**Col1a1 – Collagen alpha-1(I) chain, Rattus norvegicus [P02454]**

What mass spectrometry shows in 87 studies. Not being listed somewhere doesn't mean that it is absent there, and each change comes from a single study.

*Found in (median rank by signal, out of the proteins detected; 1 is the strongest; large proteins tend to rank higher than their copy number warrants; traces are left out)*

- tendon; rank 1 of 220 (1 study)
- biotube graft; rank 4 of 1600 (1 study)
- skin; rank 5 of 780 (1 study)
- testis; rank 20 of 3000 (4 studies, 13 to 41)
- submandibular gland; rank 33 of 4700 (1 study)
- bone marrow mesenchymal stromal cells; rank 52 of 7300 (1 study)
- skeletal muscle; rank 32 of 2600 (2 studies, 15 to 49)
- cardiac fibroblasts; rank 37 of 2800 (1 study)
- muscle; rank 27 of 1400 (1 study)
- tibialis anterior muscle; rank 18 of 640 (1 study)
- colon; rank 35 of 1800 (1 study)
- cardiomyocyte-neuron co-culture; rank 54 of 2500 (1 study)
- ependymal cells; rank 40 of 1100 (1 study)
- lung; rank 110 of 5100 (3 studies, 23 to 1300)
- cerebrospinal fluid; rank 68 of 730 (2 studies, 47 to 88)
- trigeminal ganglion; rank 180 of 4800 (1 study)
- astrocytes; rank 120 of 2200 (2 studies, 69 to 180)
- Sertoli cells; rank 180 of 4400 (1 study)
- spleen; rank 150 of 2600 (1 study)
- cochlea; rank 140 of 2000 (1 study)
- plantaris muscle; rank 110 of 1100 (1 study)
- prostate; rank 220 of 3900 (1 study)
- cardiomyocytes; rank 250 of 3500 (4 studies, 65 to 700)
- periodontal ligament; rank 68 of 190 (1 study)
- heart; rank 270 of 3100 (12 studies, middle half 210 to 400)
- kidney; rank 330 of 4000 (6 studies, 100 to 3800)
- atrial cardiomyocytes; rank 400 of 4400 (1 study)
- glomerulus; rank 500 of 6200 (1 study)
- ovary; rank 320 of 2400 (1 study)
- gastrocnemius muscle; rank 140 of 400 (1 study)
- heart primordium; rank 900 of 7200 (1 study)
- cerebral cortex; rank 800 of 3900 (1 study)
- heart left ventricle; rank 840 of 3300 (4 studies, 230 to 1800)
- liver; rank 1100 of 3300 (12 studies, middle half 590 to 1600)
- R28 cells; rank 1200 of 4200 (1 study)
- lateral septum; rank 1100 of 3800 (1 study)
- medial amygdala; rank 1400 of 4500 (1 study)
- kidney tubules; rank 1600 of 5900 (1 study)
- spinal cord; rank 1700 of 6200 (3 studies, 180 to 2800)
- primitive heart tube; rank 1800 of 7100 (1 study)
- brain; rank 1300 of 3300 (5 studies, 350 to 1700)
- right atrium; rank 1800 of 5700 (1 study)
- medial prefrontal cortex; rank 1600 of 4500 (1 study)
- left atrium; rank 1800 of 5600 (1 study)
- neurointermediate lobe of pituitary; rank 2100 of 7400 (2 studies, 1900 to 2200)
- right ventricle; rank 1400 of 3200 (2 studies, 340 to 2400)
- hippocampus; rank 2100 of 6800 (4 studies, 1100 to 3200)
- urine; rank 1300 of 1900 (1 study)
- heart ventricle; rank 1400 of 2100 (1 study)
- cultured neuronal cells; rank 2400 of 6300 (1 study)
- thymus; rank 2000 of 3800 (1 study)
- left ventricle; rank 2800 of 5400 (1 study)
- spermatids; rank 2700 of 4200 (1 study)
- nucleus accumbens; rank 3400 of 5900 (2 studies, 2800 to 3900)

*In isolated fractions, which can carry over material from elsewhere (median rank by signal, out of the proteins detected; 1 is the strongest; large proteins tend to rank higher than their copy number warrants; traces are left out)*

- neonatal ventricular myocytes, culture medium; rank 2 of 620 (1 study)
- L6 myoblasts, membranes; rank 11 of 6200 (1 study)
- adrenal cortex, extracellular matrix; rank 2 of 170 (1 study)
- cardiomyocytes, membranes and myofilaments; rank 21 of 1500 (1 study)
- spleen, extracellular matrix extract; rank 30 of 480 (1 study)
- C6 cells, extracellular vesicles; rank 28 of 140 (1 study)
- C6 cells, culture medium; rank 100 of 630 (1 study)
- NCI-H358 cells in decellularized lung scaffold, extracellular matrix extract (Homo sapiens with Rattus norvegicus); rank 660 of 3000 (1 study)

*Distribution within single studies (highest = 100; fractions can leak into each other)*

- right atrium 100, left atrium 97, right ventricle 54, left ventricle 35
- skeletal muscle 100, testis 74, heart 38, lung 22, down to brain 1
- skeletal muscle 100, lung 14, testis 14, kidney 2

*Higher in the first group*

- right cerebral cortex of adult rats | MCAO with 14 days reperfusion vs sham | 1.7-fold (n=4)
- heart tissue of rats | myocardial infarction vs sham operation, 15 days after operation | 2.7-fold (n=3)
- heart tissue of rats | 15 days vs day of myocardial infarction, untreated | 2.7-fold (n=3)
- neonatal rat ventricular myocytes in culture | Tbx18 transduction vs GFP transduction | 2.5-fold (n=5)

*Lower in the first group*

- membrane-enriched fraction of rat L6 myoblast cell line differentiated into myotubes | 1 day of differentiation vs undifferentiated myoblasts | 1.5-fold (n=3)
- membrane-enriched fraction of rat L6 myoblast cell line differentiated into myotubes | 3 days of differentiation vs undifferentiated myoblasts | 2.5-fold (n=3)
- membrane-enriched fraction of rat L6 myoblast cell line differentiated into myotubes | 7-day myotubes vs undifferentiated myoblasts | 4.4-fold (n=3)
- precision-cut liver slices from adult Wistar rats cultured ex vivo | collagenase (24 h) vs untreated | 2.9-fold (n=3)
- precision-cut liver slices from adult Wistar rats cultured ex vivo | collagenase plus benzonase (24 h) vs untreated | 3.4-fold (n=3)

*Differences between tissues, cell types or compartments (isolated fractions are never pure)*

- decellularized extracellular matrix from adult Sprague-Dawley rat adrenal cortex | outer fraction vs inner fraction | 7.2-fold higher (n=6)
- Rattus norvegicus | C6 glioma cells vs astrocytes | quantified only in Astrocytes alone (n=11)
- Rattus norvegicus | cardiac fibroblasts vs cardiomyocytes | 1.7-fold higher (n=3)
- Rattus norvegicus | kidney vs lung | 2.2-fold lower (n=8, technical repeats)
- Rattus norvegicus | tubules vs glomeruli, after ex vivo perifusion | 4.9-fold lower (n=3)
- heart tissue of rats | left atrium vs left ventricle | 2.8-fold higher (n=3)
- Rattus norvegicus | liver vs brain | 7.5-fold higher (n=8, technical repeats)
- Rattus norvegicus | lung vs kidney | 7.7-fold higher (n=4)
- Rattus norvegicus | skeletal muscle vs liver, both fresh frozen | 110-fold higher (n=4)
- heart tissue of rats | right atrium vs right ventricle | 1.9-fold higher (n=3)
- Rattus norvegicus | skeletal muscle vs heart | 3.2-fold higher (n=8, technical repeats)
- Rattus norvegicus | leg muscle vs kidney | 62-fold higher (n=4)
- Rattus norvegicus | testis vs liver, both fresh frozen | 14-fold higher (n=4)
- Rattus norvegicus | testis vs kidney | 8.1-fold higher (n=4)